## Protein content of Mycolicibacterium smegmatis cultures with and without sub-inhibitory streptomycin at 7.5 hours (rows 1–264 of 1851)

Mycolicibacterium smegmatis mc2155, a fast-growing relative of the tuberculosis bacillus, was grown in Middlebrook 7H9 broth with glucose and Tween-80. Some cultures received streptomycin at a quarter of the dose that kills 99% of cells, added 2.5 hours after inoculation, and all cultures were harvested at 7.5 hours. Streptomycin is an aminoglycoside that binds the small ribosomal subunit and causes mistranslation. The study reports that it also raises TCA-cycle flux and respiration, and concludes that a burst of ATP, rather than reactive oxygen species, is the main driver of killing. Cells were broken by bead-beating and the cleared lysate was analysed, so the material is mainly the soluble proteome, with treated and untreated cultures combined here.

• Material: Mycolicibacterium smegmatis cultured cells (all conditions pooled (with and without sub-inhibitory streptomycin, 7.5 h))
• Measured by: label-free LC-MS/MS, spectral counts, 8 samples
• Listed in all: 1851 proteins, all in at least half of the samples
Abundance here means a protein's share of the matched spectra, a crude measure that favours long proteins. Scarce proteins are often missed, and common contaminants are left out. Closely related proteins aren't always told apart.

| gene name | protein name | share (%) |
| --- | --- | --- |
| groEL2 | Chaperonin GroEL 2 | 1.7 |
| groES | Co-chaperonin GroES | 1.6 |
| tuf | Elongation factor Tu | 0.96 |
| MSMEG_4757 | fatty acid synthase | 0.95 |
| dnaK | Chaperone protein DnaK | 0.64 |
| acnA | Aconitate hydratase A | 0.61 |
| MSMEG_6242 | alcohol dehydrogenase, iron-containing | 0.59 |
| rplL | ribosomal protein L7/L12 | 0.58 |
| groEL1 | Chaperonin GroEL 1 | 0.52 |
| tsf | Elongation factor Ts | 0.52 |
| gapA | Glyceraldehyde-3-phosphate dehydrogenase | 0.51 |
| MSMEG_3507 | fructose-bisphosphate aldolase class-I | 0.5 |
| MSMEG_1807 | acetyl-/propionyl-coenzyme A carboxylase alpha chain | 0.49 |
| MSMEG_5790 | Uncharacterized protein MSMEG_5790/MSMEI_5637 | 0.48 |
| MSMEG_5273 | beta-ketoadipyl CoA thiolase | 0.47 |
| tig | Trigger factor | 0.46 |
| MSMEG_3479 | thiol peroxidase | 0.45 |
| etfB | electron transfer flavoprotein, beta subunit | 0.43 |
| rpsA | Small ribosomal subunit protein bS1 | 0.42 |
| pnp | Polyribonucleotide nucleotidyltransferase | 0.42 |
| MSMEG_0024 | peptidyl-prolyl cis-trans isomerase B | 0.38 |
| aceA | isocitrate lyase | 0.38 |
| etfA | electron transfer flavoprotein, alpha subunit | 0.38 |
| tkt | transketolase | 0.36 |
| MSMEG_3811 | universal stress protein family protein, putative | 0.35 |
| MSMEG_4920 | Probable acetyl-CoA acetyltransferase | 0.35 |
| MSMEG_2695 | 35 kDa protein | 0.34 |
| MSMEG_1654 | isocitrate dehydrogenase, NADP-dependent | 0.34 |
| wag31 | Cell wall synthesis protein Wag31 | 0.33 |
| eno | Enolase | 0.33 |
| MSMEG_0035 | FHA domain protein | 0.32 |
| cspA | Probable cold shock protein A | 0.32 |
| tal | Transaldolase | 0.32 |
| sucD | succinyl-CoA synthetase, alpha subunit | 0.31 |
| pckG | Phosphoenolpyruvate carboxykinase [GTP] | 0.31 |
| MSMEG_1950 | CsbD family protein | 0.3 |
| atpA | ATP synthase subunit alpha | 0.3 |
| metK | S-adenosylmethionine synthase | 0.3 |
| fadE5 | Broad-specificity linear acyl-CoA dehydrogenase FadE5 | 0.3 |
| ino1 | Inositol-3-phosphate synthase | 0.29 |
| glnA | Glutamine synthetase | 0.29 |
| adk | Adenylate kinase | 0.29 |
| atpD | ATP synthase subunit beta | 0.29 |
| acpM | Meromycolate extension acyl carrier protein | 0.29 |
| panB | 3-methyl-2-oxobutanoate hydroxymethyltransferase | 0.29 |
| MSMEG_1813 | propionyl-CoA carboxylase beta chain | 0.29 |
| MSMEG_5122 | Ferredoxin | 0.28 |
| glcB | malate synthase G | 0.28 |
| sucC | Succinate--CoA ligase [ADP-forming] subunit beta | 0.28 |
| MSMEG_6518 | Uncharacterized protein MSMEG_6518/MSMEI_6344 | 0.27 |
| rpoA | DNA-directed RNA polymerase subunit alpha | 0.27 |
| katG2 | Catalase-peroxidase 2 | 0.26 |
| MSMEG_5240 | fumarate hydratase class II | 0.26 |
| greA | Transcription elongation factor GreA | 0.25 |
| thrC | Threonine synthase | 0.25 |
| MSMEG_4891 | Alkyl hydroperoxide reductase C | 0.25 |
| MSMEG_1543 | eptc-inducible aldehyde dehydrogenase | 0.24 |
| asd | aspartate-semialdehyde dehydrogenase | 0.24 |
| rpoB | DNA-directed RNA polymerase subunit beta | 0.24 |
| sucB | 2-oxoglutarate dehydrogenase, E2 component, dihydrolipoamide succinyltransferase | 0.24 |
| pgk | Phosphoglycerate kinase | 0.24 |
| MSMEG_4272 | HesB/YadR/YfhF family protein | 0.24 |
| katG3/katG1 | Catalase-peroxidase 3 | 0.23 |
| MSMEG_5890 | Uncharacterized protein | 0.23 |
| MSMEG_5770 | Uncharacterized protein | 0.23 |
| gltA | citrate synthase I | 0.22 |
| rplA | Large ribosomal subunit protein uL1 | 0.22 |
| mhpF | Acetaldehyde dehydrogenase 2 | 0.22 |
| gatB | Aspartyl/glutamyl-tRNA(Asn/Gln) amidotransferase subunit B | 0.22 |
| MSMEG_5720 | putative 3-hydroxyacyl-CoA dehydrogenase | 0.22 |
| MSMEG_3618 | alanine and proline-rich secreted protein apa | 0.22 |
| MSMEG_4340 | NAD/mycothiol-dependent formaldehyde dehydrogenase | 0.22 |
| MSMEG_5412 | immunogenic protein MPT63 | 0.22 |
| MSMEG_5789 | Putative thiosulfate sulfurtransferase | 0.21 |
| ilvD | dihydroxy-acid dehydratase | 0.21 |
| grpE | co-chaperone GrpE | 0.21 |
| MSMEG_6391 | propionyl-CoA carboxylase beta chain | 0.21 |
| gnd | 6-phosphogluconate dehydrogenase, decarboxylating | 0.21 |
| MSMEG_6398 | antigen 85-A | 0.21 |
| glyA | Serine hydroxymethyltransferase | 0.21 |
| 6-bisphosphatase |  | 0.21 |
| MSMEG_5721 | acetyl-CoA acetyltransferase | 0.2 |
| MSMEG_6431 | Nucleoid-associated protein EspR | 0.2 |
| 3-bisphosphoglycerate-dependent |  | 0.2 |
| MSMEG_6392 | polyketide synthase | 0.2 |
| secA1 | Protein translocase subunit SecA 1 | 0.19 |
| frr | Ribosome-recycling factor | 0.19 |
| MSMEG_4327 | 3-oxoacyl-[acyl-carrier-protein] synthase 1 | 0.19 |
| fabD | Malonyl CoA-acyl carrier protein transacylase | 0.19 |
| pepN | aminopeptidase N | 0.19 |
| dps | DNA protection during starvation protein | 0.19 |
| clpC1 | ATP-dependent Clp protease ATP-binding subunit ClpC1 | 0.19 |
| topA | DNA topoisomerase 1 | 0.19 |
| MSMEG_5199 | putative acyl-CoA dehydrogenase | 0.18 |
| rho | transcription termination factor Rho | 0.18 |
| MSMEG_2727 | glutamate binding protein | 0.18 |
| guaB1 | GMP reductase | 0.18 |
| MSMEG_0234 | metallopeptidase | 0.18 |
| MSMEG_0216 | 3-hydroxyacyl-CoA dehydrogenase | 0.18 |
| leuS | Leucine--tRNA ligase | 0.17 |
| pgi | Glucose-6-phosphate isomerase | 0.17 |
| mIHF | Integration host factor | 0.17 |
| MSMEG_0919 | heparin-binding hemagglutinin | 0.17 |
| rplT | Large ribosomal subunit protein bL20 | 0.17 |
| MSMEG_0550 | sulfonate binding protein | 0.17 |
| MSMEG_5427 | ribose-phosphate pyrophosphokinase | 0.16 |
| pyc | pyruvate carboxylase | 0.16 |
| kgd | Multifunctional 2-oxoglutarate metabolism enzyme | 0.16 |
| rplI | Large ribosomal subunit protein bL9 | 0.16 |
| MSMEG_3419 | Ferritin-like domain-containing protein | 0.16 |
| garA | Glycogen accumulation regulator GarA | 0.16 |
| rpsJ | Small ribosomal subunit protein uS10 | 0.16 |
| MSMEG_1547 | glycerol dehydratase large subunit | 0.16 |
| MSMEG_1546 | coenzyme B12-dependent glycerol dehydrogenase small subunit | 0.16 |
| MSMEG_6452 | [NADP+] succinate-semialdehyde dehydrogenase | 0.15 |
| MSMEG_5538 | [NADP+] succinate-semialdehyde dehydrogenase | 0.15 |
| sdhA | succinate dehydrogenase, flavoprotein subunit | 0.15 |
| purH | bifunctional purine biosynthesis protein PurH | 0.15 |
| MSMEG_4533 | sulfate-binding protein | 0.15 |
| MSMEG_4976 | isochorismatase hydrolase | 0.15 |
| adhc1/adhC2 | NADP-dependent alcohol dehydrogenase C 1 | 0.15 |
| MSMEG_6353 | Delta3,5-delta2,4-dienoyl-CoA isomerase | 0.15 |
| MSMEG_0702 | monooxygenase | 0.15 |
| MSMEG_2731 | Uncharacterized protein MSMEG_2731/MSMEI_2664 | 0.15 |
| MSMEG_3247 | branched-chain amino acid ABC transporter substrate-binding protein | 0.15 |
| rplJ | Large ribosomal subunit protein uL10 | 0.15 |
| esxB | ESAT-6-like protein EsxB | 0.14 |
| MSMEG_2407 | Aldo-keto reductase MSMEG_2407/MSMEI_2346 | 0.14 |
| MSMEG_0243 | Haemophore haem-binding domain-containing protein | 0.14 |
| acsA | Acetyl-coenzyme A synthetase | 0.14 |
| ilvC | Ketol-acid reductoisomerase (NADP(+)) | 0.14 |
| trxB | thioredoxin-disulfide reductase | 0.14 |
| MSMEG_5328 | dUTPase | 0.14 |
| xypA | Xylitol-binding protein | 0.14 |
| MSMEG_1809 | putative thiosulfate sulfurtransferase | 0.14 |
| MSMEG_4367 | Formamidase | 0.14 |
| glgX | glycogen debranching enzyme GlgX | 0.14 |
| MSMEG_2750 | iron-dependent repressor IdeR | 0.14 |
| MSMEG_2365 | glutamyl-tRNA(Gln) amidotransferase subunit A | 0.14 |
| MSMEG_0361 | Glycosyl hydrolase family protein 3 | 0.14 |
| rpmC | Large ribosomal subunit protein uL29 | 0.14 |
| gcvP | glycine dehydrogenase | 0.14 |
| MSMEG_4692 | Uncharacterized protein MSMEG_4692/MSMEI_4575 | 0.14 |
| MSMEG_1951 | conserved domain protein | 0.14 |
| MSMEG_3106 | quinone oxidoreductase | 0.14 |
| bpa | Bacterial proteasome activator | 0.14 |
| MSMEG_1684 | Primosomal protein | 0.14 |
| lpdA | dihydrolipoamide dehydrogenase | 0.14 |
| mutA | methylmalonyl-CoA mutase, small subunit | 0.14 |
| MSMEG_6142 | UDP-glucose 4-epimerase | 0.14 |
| MSMEG_6459 | ferredoxin-dependent glutamate synthase 1 | 0.14 |
| ssb | Single-stranded DNA-binding protein | 0.14 |
| ndk | Nucleoside diphosphate kinase | 0.14 |
| pdxS | Pyridoxal 5'-phosphate synthase subunit PdxS | 0.13 |
| hup | DNA-binding protein HupB | 0.13 |
| MSMEG_1603 | Uncharacterized oxidoreductase MSMEG_1603/MSMEI_1564 | 0.13 |
| MSMEG_3159 | methylmalonyl-CoA mutase large subunit | 0.13 |
| MSMEG_5680 | glyoxalase family protein | 0.13 |
| rpsI | Small ribosomal subunit protein uS9 | 0.13 |
| fbpB | Diacylglycerol acyltransferase/mycolyltransferase Ag85B | 0.13 |
| pheT | phenylalanyl-tRNA synthetase, beta subunit | 0.13 |
| MSMEG_6511 | acyl-CoA dehydrogenase domain protein | 0.13 |
| MSMEG_1652 | O-acetylhomoserine sulfhydrylase | 0.13 |
| guaB | inosine-5'-monophosphate dehydrogenase | 0.13 |
| MSMEG_5837 | glutathione peroxidase family protein | 0.13 |
| rplD | Large ribosomal subunit protein uL4 | 0.13 |
| MSMEG_0233 | lipoprotein Lpps | 0.13 |
| rpsB | Small ribosomal subunit protein uS2 | 0.13 |
| folD | Bifunctional protein FolD | 0.13 |
| leuC | 3-isopropylmalate dehydratase, large subunit | 0.13 |
| MSMEG_3619 | short chain dehydrogenase | 0.13 |
| MSMEG_4306 | Uncharacterized protein | 0.13 |
| MSMEG_1665 | aldehyde dehydrogenase (NAD) family protein | 0.13 |
| fadD32 | Long-chain-fatty-acid--AMP ligase FadD32 | 0.12 |
| rpoC | DNA-directed RNA polymerase subunit beta' | 0.12 |
| MSMEG_2450 | adenosylmethionine--8-amino-7-oxononanoate transaminase | 0.12 |
| prfB | Peptide chain release factor 2 | 0.12 |
| sdhB | succinate dehydrogenase, iron-sulfur protein | 0.12 |
| proS | Proline--tRNA ligase | 0.12 |
| MSMEG_5081 | DUF3117 domain-containing protein | 0.12 |
| MSMEG_2658 | beta-lactamase | 0.12 |
| MSMEG_1957 | Hydrolase | 0.12 |
| ileS | isoleucyl-tRNA synthetase | 0.12 |
| MSMEG_4328 | 3-oxoacyl-[acyl-carrier-protein] synthase 2 | 0.12 |
| trx | thioredoxin | 0.12 |
| atpFH | ATP synthase subunit b-delta | 0.12 |
| metZ | O-succinylhomoserine sulfhydrylase | 0.12 |
| MSMEG_6941 | R3H domain-containing protein | 0.12 |
| purC | Phosphoribosylaminoimidazole-succinocarboxamide synthase | 0.12 |
| MSMEG_6512 | acyl-CoA dehydrogenase domain protein | 0.12 |
| MSMEG_0372 | Oxidoreductase, short chain dehydrogenase/reductase family protein | 0.12 |
| MSMEG_5486 | peptidase S1 and S6, chymotrypsin/Hap | 0.12 |
| MSMEG_1634 | probable forkhead-associated protein | 0.11 |
| xylB | xylulokinase | 0.11 |
| rplF | Large ribosomal subunit protein uL6 | 0.11 |
| MSMEG_0464 | phosphomethylpyrimidine kinase | 0.11 |
| rpsP | Small ribosomal subunit protein bS16 | 0.11 |
| MSMEG_0732 | chaperone ClpB | 0.11 |
| MSMEG_0754 | DUF3151 domain-containing protein | 0.11 |
| MSMEG_3209 | bifunctional HisA/TrpF protein | 0.11 |
| rplE | Large ribosomal subunit protein uL5 | 0.11 |
| MSMEG_2739 | LGFP repeat protein | 0.11 |
| glyS | glycyl-tRNA synthetase | 0.11 |
| argJ | arginine biosynthesis bifunctional protein ArgJ | 0.11 |
| MSMEG_5342 | DUF8129 domain-containing protein | 0.11 |
| MSMEG_1285 | tetratricopeptide repeat family protein | 0.11 |
| MSMEG_1662 | taurine-pyruvate aminotransferase | 0.11 |
| bphI-2 | 4-hydroxy-2-oxovalerate aldolase 2 | 0.11 |
| mce | methylmalonyl-CoA epimerase | 0.11 |
| MSMEG_3235 | ABC-type amino acid transport system, secreted component | 0.11 |
| MSMEG_0643 | extracellular solute-binding protein, family protein 5, putative | 0.11 |
| MSMEG_5270 | cystathionine beta-synthase | 0.11 |
| MSMEG_1574 | glutamate decarboxylase | 0.11 |
| thpA | D-threitol-binding protein | 0.11 |
| ychF | GTP-binding protein YchF | 0.11 |
| MSMEG_1416 | Pyridine nucleotide-disulphide oxidoreductase | 0.11 |
| sodA | Superoxide dismutase [Mn] | 0.11 |
| MSMEG_3493 | putative secreted protein | 0.11 |
| MSMEG_3881 | proline dipeptidase | 0.11 |
| MSMEG_3641 | VWFA domain-containing protein | 0.11 |
| rplO | ribosomal protein L15 | 0.11 |
| rplB | Large ribosomal subunit protein uL2 | 0.11 |
| MSMEG_2839 | transcriptional accessory protein | 0.11 |
| ftsZ | cell division protein FtsZ | 0.11 |
| MSMEG_5435 | Putative ligase MSMEG_5435/MSMEI_5285 | 0.1 |
| MSMEG_2026 | short chain dehydrogenase | 0.1 |
| MSMEG_6127 | anti-anti-sigma factor | 0.1 |
| rplU | Large ribosomal subunit protein bL21 | 0.1 |
| katA | catalase KatA | 0.1 |
| aceE | Pyruvate dehydrogenase E1 component | 0.1 |
| MSMEG_2381 | Peptidase S9 prolyl oligopeptidase catalytic domain-containing protein | 0.1 |
| MSMEG_2758 | sigma factor MysA | 0.1 |
| proC | pyrroline-5-carboxylate reductase | 0.1 |
| MSMEG_4700 | ABC-transporter protein, ATP binding component | 0.1 |
| MSMEG_0559 | conserved domain protein | 0.1 |
| purA | Adenylosuccinate synthetase | 0.1 |
| menB | 1,4-dihydroxy-2-naphthoyl-CoA synthase | 0.1 |
| MSMEG_4535 | Trehalase | 0.1 |
| MSMEG_0912 | 3-hydroxybutyryl-CoA dehydrogenase | 0.1 |
| MSMEG_2408 | Aldo-keto reductase MSMEG_2408/MSMEI_2347 | 0.1 |
| pat | Aromatic amino acid aminotransferase | 0.1 |
| MSMEG_6189 | transcriptional regulator, Crp/Fnr family protein | 0.1 |
| trpC | Indole-3-glycerol phosphate synthase | 0.1 |
| gcvH | Glycine cleavage system H protein | 0.1 |
| rpsE | Small ribosomal subunit protein uS5 | 0.099 |
| dnaN | Beta sliding clamp | 0.099 |
| pstS | phosphate ABC transporter, phosphate-binding protein PstS | 0.099 |
| MSMEG_4200 | peptidase M20 | 0.098 |
| MSMEG_4313 | glyoxalase/bleomycin resistance protein/dioxygenase | 0.098 |
| MSMEG_5055 | NAD-dependent malic enzyme | 0.098 |
| hemL | Glutamate-1-semialdehyde 2,1-aminomutase | 0.097 |
| pgl | 6-phosphogluconolactonase | 0.097 |
| MSMEG_1821 | acyl-CoA dehydrogenase | 0.097 |
| leuB | 3-isopropylmalate dehydrogenase | 0.096 |
| MSMEG_1735 | dihydrolipoamide dehydrogenase | 0.095 |
| MSMEG_3058 | Lipoprotein | 0.095 |
| ahpD | Alkyl hydroperoxide reductase AhpD | 0.095 |
| dapD | 2,3,4,5-tetrahydropyridine-2,6-dicarboxylate N-succinyltransferase | 0.095 |
| MSMEG_3125 | cysteine desulfurase | 0.095 |
| MSMEG_2766 | DUF3710 domain-containing protein | 0.095 |
| MSMEG_5715 | Luciferase-like domain-containing protein | 0.094 |
| rpsG | Small ribosomal subunit protein uS7 | 0.094 |
| prcA | Proteasome subunit alpha | 0.094 |
| MSMEG_5183 | 3-Hydroxyacyl-CoA dehydrogenase | 0.094 |

The chaperonin GroEL2 and its partner GroES lead the list, followed by elongation factor Tu, the type I fatty acid synthase and DnaK. Enzymes of central carbon metabolism are prominent, including aconitase, glyceraldehyde-3-phosphate dehydrogenase, isocitrate lyase, malate synthase and PEP carboxykinase. Values are each protein's share of the spectral counts, not absolute amounts. Because only the cleared lysate was analysed, membrane and cell-wall proteins are likely under-represented.